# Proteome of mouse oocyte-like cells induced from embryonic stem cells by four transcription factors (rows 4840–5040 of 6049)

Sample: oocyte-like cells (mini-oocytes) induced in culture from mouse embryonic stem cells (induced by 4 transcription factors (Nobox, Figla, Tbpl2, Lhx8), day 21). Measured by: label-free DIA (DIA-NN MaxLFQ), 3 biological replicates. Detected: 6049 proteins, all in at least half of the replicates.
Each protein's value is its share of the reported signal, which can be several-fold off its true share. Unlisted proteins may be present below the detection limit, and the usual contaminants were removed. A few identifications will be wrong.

  Rogdi Protein rogdi homolog [Q3TDK6]: 3 ppm, detected in 2 of 3
  Sipa1l2 Signal-induced proliferation-associated 1-like protein 2 [Q80TE4]: 3 ppm
  Rab39b Ras-related protein Rab-39B [Q8BHC1]: 3 ppm
  Pak5 Serine/threonine-protein kinase PAK 5 [Q8C015]: 3 ppm
  Ppfia1 Ppfia1 protein [B2RXQ2]: 3 ppm
  Polr1e DNA-directed RNA polymerase I subunit RPA49 [Q8K202]: 3 ppm
  Gfod1 Glucose-fructose oxidoreductase domain-containing protein 1 [Q3UHD2]: 3 ppm
  Pramel15 PRAME like 15 [B1ARV6]: 3 ppm
  Tbc1d10b TBC1 domain family member 10B [Q8BHL3]: 3 ppm
  Commd5 COMM domain-containing protein 5 [Q8R395]: 3 ppm
  Rccd1 RCC1 domain-containing protein 1 [Q8BTU7]: 3 ppm, detected in 2 of 3
  Rab25 Ras-related protein Rab-25 [Q9WTL2]: 3 ppm
  Atl2 Atlastin-2 [Q6PA06]: 3 ppm
  Lnx2 Ligand of Numb protein X 2 [Q91XL2]: 3 ppm
  Dnah9 Dynein, axonemal, heavy chain 9 [B1AR51]: 3 ppm
  Taf5l TAF5-like RNA polymerase II p300/CBP-associated factor-associated factor 65 kDa subunit 5L [Q91WQ5]: 2.9 ppm
  D7Ertd443e (E2-independent) E3 ubiquitin-conjugating enzyme FATS [D2J0Y4]: 2.9 ppm
  Arhgef37 Rho guanine nucleotide exchange factor 37 [A1IGU4]: 2.9 ppm, detected in 2 of 3
  Pkn2 Serine/threonine-protein kinase N2 [Q8BWW9]: 2.9 ppm
  Mov10l1 RNA helicase Mov10l1 [D3YWG8]: 2.9 ppm, detected in 2 of 3
  Gnl3l Guanine nucleotide-binding protein-like 3-like protein [Q6PGG6]: 2.9 ppm
  Ccdc174 Coiled-coil domain-containing protein 174 [Q3U155]: 2.9 ppm
  Inpp5d Phosphatidylinositol 3,4,5-trisphosphate 5-phosphatase 1 [Q9ES52]: 2.9 ppm
  Prps1l1 ribose-phosphate diphosphokinase [Q8C5R8]: 2.9 ppm
  Magi3 Membrane-associated guanylate kinase, WW and PDZ domain-containing protein 3 [Q9EQJ9]: 2.9 ppm
  Pias4 E3 SUMO-protein ligase PIAS4 [Q9JM05]: 2.9 ppm
  Coq10b Coenzyme Q-binding protein COQ10 homolog B, mitochondrial [Q3THF9]: 2.9 ppm
  Stk10 Serine/threonine-protein kinase 10 [O55098]: 2.9 ppm
  Rb1cc1 RB1-inducible coiled-coil protein 1 [Q9ESK9]: 2.9 ppm
  Ddah2 Putative hydrolase DDAH2 [Q99LD8]: 2.9 ppm, detected in 2 of 3
  Abhd14b Abhydrolase domain containing 14b [A0A1L1SRH5]: 2.9 ppm
  Tmem259 Membralin [Q8CIV2]: 2.9 ppm
  Dbr1 Lariat debranching enzyme [Q923B1]: 2.9 ppm
  Zfyve1 Zinc finger FYVE domain-containing protein 1 [Q810J8]: 2.9 ppm
  Tcf12 Transcription factor 12 [Q61286]: 2.9 ppm
  Dnah10 Dynein, axonemal, heavy chain 10 [D3YYQ8]: 2.9 ppm
  Rnf25 E3 ubiquitin-protein ligase RNF25 [Q9QZR0]: 2.9 ppm
  Tarbp2 TARBP2, RISC loading complex RNA binding subunit [D3YZS5]: 2.9 ppm
  Htra1 Serine protease HTRA1 [Q9R118]: 2.9 ppm
  Neu3 Sialidase-3 [Q9JMH7]: 2.9 ppm
  Fitm2 Acyl-coenzyme A diphosphatase FITM2 [P59266]: 2.9 ppm
  Tinf2 Terf1 (TRF1)-interacting nuclear factor 2 [Q8K1K3]: 2.9 ppm
  Tyw3 tRNA wybutosine-synthesizing protein 3 homolog [Q8BSA9]: 2.9 ppm
  Tmem184c Transmembrane protein 184C [Q3TPR7]: 2.9 ppm
  Mga MAX gene-associated protein [A2AWL7]: 2.8 ppm
  Rims2 Regulating synaptic membrane exocytosis protein 2 [Q9EQZ7]: 2.8 ppm
  Tasor Protein TASOR [Q69ZR9]: 2.8 ppm
  Hspg2 Basement membrane-specific heparan sulfate proteoglycan core protein [Q05793]: 2.8 ppm
  Kif1c Kinesin-like protein KIF1C [O35071]: 2.8 ppm
  Mrps27 Small ribosomal subunit protein mS27 [Q8BK72]: 2.8 ppm
  Dis3l2 DIS3-like exonuclease 2 [Q8CI75]: 2.8 ppm
  Tut7 Terminal uridylyltransferase 7 [Q5BLK4]: 2.8 ppm
  Sun2 SUN domain-containing protein 2 [Q8BJS4]: 2.8 ppm
  H6pd GDH/6PGL endoplasmic bifunctional protein [Q8CFX1]: 2.8 ppm
  Ipp Actin-binding protein IPP [P28575]: 2.8 ppm
  Polb DNA polymerase beta [Q8K409]: 2.8 ppm
  Ckap2l Cytoskeleton-associated protein 2-like [Q7TS74]: 2.8 ppm
  Apip Methylthioribulose-1-phosphate dehydratase [Q9WVQ5]: 2.8 ppm
  Sgsm1 Small G protein signaling modulator 1 [Q8BPQ7]: 2.8 ppm
  4933434E20Rik RIKEN cDNA 4933434E20 gene [H7BX33]: 2.8 ppm
  Sh3bp2 SH3 domain-binding protein 2 [Q06649]: 2.8 ppm
  Dpysl5 Dihydropyrimidinase-related protein 5 [Q9EQF6]: 2.8 ppm
  Pds5b Sister chromatid cohesion protein PDS5 homolog B [Q4VA53]: 2.8 ppm
  Tbl1x F-box-like/WD repeat-containing protein TBL1X [Q9QXE7]: 2.8 ppm, detected in 2 of 3
  Ezh1 Histone-lysine N-methyltransferase EZH1 [P70351]: 2.8 ppm
  Hpf1 Histone PARylation factor 1 [Q8CFE2]: 2.8 ppm
  Wdfy1 WD repeat and FYVE domain-containing protein 1 [E9Q4P1]: 2.8 ppm
  Wipi2 WD repeat domain phosphoinositide-interacting protein 2 [Q80W47]: 2.8 ppm, detected in 2 of 3
  Dph1 2-(3-amino-3-carboxypropyl)histidine synthase subunit 1 [Q5NCQ5]: 2.8 ppm
  Fbxw5 F-box/WD repeat-containing protein 5 [Q9QXW2]: 2.8 ppm
  Trub2 Pseudouridylate synthase TRUB2, mitochondrial [Q91WG3]: 2.8 ppm
  Traf3 TNF receptor-associated factor 3 [Q60803]: 2.8 ppm
  Klhl5 Kelch-like 5 [E9Q1L2]: 2.8 ppm
  Ulk4 Serine/threonine-protein kinase ULK4 [Q3V129]: 2.8 ppm, detected in 2 of 3
  Dnai7 Dynein axonemal intermediate chain 7 [Q6TDU8]: 2.8 ppm
  Rnf34 E3 ubiquitin-protein ligase RNF34 [Q99KR6]: 2.8 ppm
  Trit1 tRNA dimethylallyltransferase [Q80UN9]: 2.8 ppm
  Tatdn2 TatD DNase domain containing 2 [B7ZNL9]: 2.8 ppm, detected in 2 of 3
  Arl6ip4 ADP-ribosylation factor-like protein 6-interacting protein 4 [D3Z6F1]: 2.8 ppm
  Ndufaf6 NADH dehydrogenase (ubiquinone) complex I, assembly factor 6 [A2AIL4]: 2.8 ppm
  Rragb Ras-related GTP-binding protein B [Q6NTA4]: 2.8 ppm
  Tes Testin [Q3ULB1]: 2.8 ppm
  Ttc39b Tetratricopeptide repeat protein 39B [Q8BYY4]: 2.8 ppm
  Mvk Mevalonate kinase [Q9R008]: 2.8 ppm
  Pi4k2b Phosphatidylinositol 4-kinase type 2-beta [Q8CBQ5]: 2.8 ppm
  Pard3b Partitioning defective 3 homolog B [Q9CSB4]: 2.7 ppm
  Wdr19 WD repeat-containing protein 19 [Q3UGF1]: 2.7 ppm
  Ctu1 Cytoplasmic tRNA 2-thiolation protein 1 [Q99J10]: 2.7 ppm
  Nat8l N-acetylaspartate synthetase [Q3UGX3]: 2.7 ppm
  Urgcp Up-regulator of cell proliferation [Q5NCI0]: 2.7 ppm
  Mettl8 tRNA N(3)-cytidine methyltransferase METTL8, mitochondrial [A2AUU0]: 2.7 ppm
  Cox17 Cytochrome c oxidase copper chaperone [P56394]: 2.7 ppm, detected in 2 of 3
  Dph5 Diphthine methyl ester synthase [Q9CWQ0]: 2.7 ppm
  Gucy2e Retinal guanylyl cyclase 1 [P52785]: 2.7 ppm
  Haghl Hydroxyacylglutathione hydrolase-like protein [Q9DB32]: 2.7 ppm
  Nab2 NGFI-A-binding protein 2 [Q61127]: 2.7 ppm
  Znf830 Zinc finger protein 830 [Q8R1N0]: 2.7 ppm
  Actl6b Actin-like 6B [F8WI57]: 2.7 ppm
  Trps1 Zinc finger transcription factor Trps1 [Q925H1]: 2.7 ppm
  Rrp9 U3 small nucleolar RNA-interacting protein 2 [Q91WM3]: 2.7 ppm
  Pcgf1 Polycomb group RING finger protein 1 [Q8R023]: 2.7 ppm
  Raet1b Retinoic acid early-inducible protein 1-beta [O08603]: 2.7 ppm
  Ccdc91 Coiled-coil domain-containing protein 91 [Q9D8L5]: 2.7 ppm
  Kat8 Histone acetyltransferase KAT8 [Q9D1P2]: 2.7 ppm
  Phax Phosphorylated adapter RNA export protein [Q9JJT9]: 2.7 ppm
  Taf1 [D3YZK4]: 2.7 ppm
  Adad2 Adenosine deaminase domain-containing protein 2 [Q9D5P4]: 2.7 ppm
  Phf23 PHD finger protein 23 [Q8BSN5]: 2.7 ppm
  Plekhb2 Pleckstrin homology domain-containing family B member 2 [Q9QZC7]: 2.7 ppm
  Gprasp1 G-protein coupled receptor-associated sorting protein 1 [Q5U4C1]: 2.7 ppm
  Abtb2 Ankyrin repeat and BTB/POZ domain-containing protein 2 [Q7TQI7]: 2.7 ppm
  Sntb2 Beta-2-syntrophin [Q61235]: 2.7 ppm
  Commd4 COMM domain-containing protein 4 [Q9CQ02]: 2.7 ppm, detected in 2 of 3
  Phf3 PHD finger protein 3 [B2RQG2]: 2.7 ppm
  Amt Aminomethyltransferase, mitochondrial [Q8CFA2]: 2.7 ppm
  Exoc8 Exocyst complex component 8 [Q6PGF7]: 2.7 ppm
  Mtfp1 Mitochondrial fission process protein 1 [Q9CRB8]: 2.6 ppm
  Gtf2h4 General transcription factor IIH subunit 4 [O70422]: 2.6 ppm
  Dhrs9 Dehydrogenase/reductase SDR family member 9 [Q58NB6]: 2.6 ppm, detected in 2 of 3
  Ddx28 Probable ATP-dependent RNA helicase DDX28 [Q9CWT6]: 2.6 ppm
  Poglut1 Protein O-glucosyltransferase 1 [Q8BYB9]: 2.6 ppm
  Zfand1 AN1-type zinc finger protein 1 [Q8BFR6]: 2.6 ppm
  Pold2 DNA polymerase delta subunit 2 [O35654]: 2.6 ppm
  Capn5 Calpain-5 [O08688]: 2.6 ppm
  Clcn2 Chloride channel protein 2 [Q9R0A1]: 2.6 ppm
  Reps2 RalBP1-associated Eps domain-containing protein 2 [Q80XA6]: 2.6 ppm, detected in 2 of 3
  Creld1 Protein disulfide isomerase Creld1 [Q91XD7]: 2.6 ppm
  Zmynd8 Zinc finger, MYND-type containing 8 [A2A483]: 2.6 ppm
  Nxf7 Nuclear RNA export factor 7 [Q80SZ6]: 2.6 ppm, detected in 2 of 3
  Cox5a Cytochrome c oxidase subunit 5A, mitochondrial [P12787]: 2.6 ppm
  Gm21970 Interferon alpha/beta receptor 2 [F6XX07]: 2.6 ppm
  Dnmt3a DNA (cytosine-5)-methyltransferase 3A [O88508]: 2.6 ppm, detected in 2 of 3
  Med14 Mediator of RNA polymerase II transcription subunit 14 [A2ABV5]: 2.6 ppm
  Ssh2 Protein phosphatase Slingshot homolog 2 [Q5SW75]: 2.6 ppm
  Osbpl2 Oxysterol-binding protein-related protein 2 [Q8BX94]: 2.6 ppm
  Rabgap1l Rab GTPase-activating protein 1-like [A6H6A9]: 2.6 ppm
  Nol6 Nucleolar protein 6 [Q8R5K4]: 2.6 ppm
  Ilk Scaffold protein ILK [O55222]: 2.6 ppm
  Tk2 Thymidine kinase 2, mitochondrial [Q9R088]: 2.6 ppm
  Bckdk Branched-chain alpha-ketoacid dehydrogenase kinase [O55028]: 2.6 ppm
  Tmem183 Transmembrane protein 183 [Q9JJB9]: 2.6 ppm
  Oog3 Oogenesin-3 [Q3UWY1]: 2.6 ppm
  Setd1a Histone-lysine N-methyltransferase SETD1A [E9PYH6]: 2.6 ppm
  Rps27l Small ribosomal subunit protein eS27-like [Q6ZWY3]: 2.6 ppm
  Topbp1 DNA topoisomerase 2-binding protein 1 [Q6ZQF0]: 2.6 ppm
  Mboat2 Membrane-bound glycerophospholipid O-acyltransferase 2 [Q8R3I2]: 2.6 ppm
  Hprt1 Hypoxanthine-guanine phosphoribosyltransferase [P00493]: 2.6 ppm
  Pml Protein PML [Q60953]: 2.6 ppm
  Mfsd10 Major facilitator superfamily domain-containing protein 10 [Q9D2V8]: 2.6 ppm
  Adat3 Probable inactive tRNA-specific adenosine deaminase-like protein 3 [Q6PAT0]: 2.6 ppm
  Dgkd Diacylglycerol kinase delta [E9PUQ8]: 2.6 ppm
  Gabpb1 GA-binding protein subunit beta-1 [Q00420]: 2.6 ppm
  Dcbld2 Discoidin, CUB and LCCL domain-containing protein 2 [Q91ZV3]: 2.6 ppm
  Trim36 E3 ubiquitin-protein ligase Trim36 [Q80WG7]: 2.6 ppm
  Phlpp2 PH domain leucine-rich repeat-containing protein phosphatase 2 [J3QM82]: 2.6 ppm
  Ubtd2 Ubiquitin domain-containing protein 2 [Q6PGH0]: 2.6 ppm
  Kdm2a Lysine-specific demethylase 2A [P59997]: 2.6 ppm
  Zc3h13 Zinc finger CCCH domain-containing protein 13 [E9Q784]: 2.6 ppm
  Marcksl1 MARCKS-related protein [P28667]: 2.5 ppm
  Pptc7 Protein phosphatase PTC7 homolog [Q6NVE9]: 2.5 ppm
  Fra10ac1 Protein FRA10AC1 homolog [Q8BP78]: 2.5 ppm
  Kbtbd4 Kelch repeat and BTB domain-containing protein 4 [Q8R179]: 2.5 ppm
  Krit1 Krev interaction trapped protein 1 [Q6S5J6]: 2.5 ppm
  Grk6 G protein-coupled receptor kinase 6 [O70293]: 2.5 ppm
  Mbd3 Methyl-CpG-binding domain protein 3 [Q9Z2D8]: 2.5 ppm
  Cdc123 Translation initiation factor eIF2 assembly protein [Q8CII2]: 2.5 ppm
  Ephx1 Epoxide hydrolase 1 [Q9D379]: 2.5 ppm
  Zup1 Zinc finger-containing ubiquitin peptidase 1 [Q3T9Z9]: 2.5 ppm
  Znf598 E3 ubiquitin-protein ligase ZNF598 [Q80YR4]: 2.5 ppm
  Afg1l AFG1-like ATPase [Q3V384]: 2.5 ppm
  Gnb1l Guanine nucleotide-binding protein subunit beta-like protein 1 [Q9EQ15]: 2.5 ppm
  Wdhd1 WD repeat and HMG-box DNA-binding protein 1 [P59328]: 2.5 ppm
  Emb Embigin [P21995]: 2.5 ppm
  Oscp1 Protein OSCP1 [Q8BHW2]: 2.5 ppm
  Sap130 Histone deacetylase complex subunit SAP130 [Q8BIH0]: 2.5 ppm
  Aurkc Aurora kinase C [O88445]: 2.5 ppm
  Mrps31 Small ribosomal subunit protein mS31 [Q61733]: 2.5 ppm
  Znf518a Zinc finger protein 518A [B2RRF6]: 2.5 ppm
  Gk5 Glycerol kinase 5 [Q8BX05]: 2.5 ppm
  Nptn Neuroplastin [P97300]: 2.5 ppm
  Evl Ena/VASP-like protein [P70429]: 2.5 ppm
  Abraxas2 BRISC complex subunit Abraxas 2 [Q3TCJ1]: 2.5 ppm
  Phf6 PHD finger protein 6 [Q9D4J7]: 2.5 ppm
  Arhgef5 Rho guanine nucleotide exchange factor 5 [E9Q7D5]: 2.5 ppm
  Blm RecQ-like DNA helicase BLM [O88700]: 2.5 ppm
  Nob1 RNA-binding protein NOB1 [Q8BW10]: 2.5 ppm
  Lrrcc1 Leucine-rich repeat and coiled-coil domain-containing protein 1 [Q69ZB0]: 2.5 ppm
  Adnp Activity-dependent neuroprotector homeobox protein [Q9Z103]: 2.5 ppm
  Pkig cAMP-dependent protein kinase inhibitor gamma [O70139]: 2.5 ppm
  Foxr1 Forkhead box R1 [A0A1L1STP3]: 2.5 ppm
  Vrk1 Serine/threonine-protein kinase VRK1 [Q80X41]: 2.5 ppm
  Ubac2 Ubiquitin-associated domain-containing protein 2 [Q8R1K1]: 2.5 ppm
  Crat Carnitine O-acetyltransferase [P47934]: 2.5 ppm
  Sec23b Protein transport protein Sec23B [Q9D662]: 2.5 ppm, detected in 2 of 3
  Slc25a51 Mitochondrial nicotinamide adenine dinucleotide transporter SLC25A51 [Q5HZI9]: 2.5 ppm
  Abhd2 Monoacylglycerol lipase ABHD2 [Q9QXM0]: 2.5 ppm
  Ago3 Protein argonaute-3 [Q8CJF9]: 2.4 ppm
  Pafah2 Platelet-activating factor acetylhydrolase 2, cytoplasmic [Q8VDG7]: 2.4 ppm
  Phyhipl Phytanoyl-CoA hydroxylase-interacting protein-like [Q8BGT8]: 2.4 ppm
  Mtrr Methionine synthase reductase [Q8C1A3]: 2.4 ppm
  Ssbp2 Single-stranded DNA-binding protein 2 [Q9CYZ8]: 2.4 ppm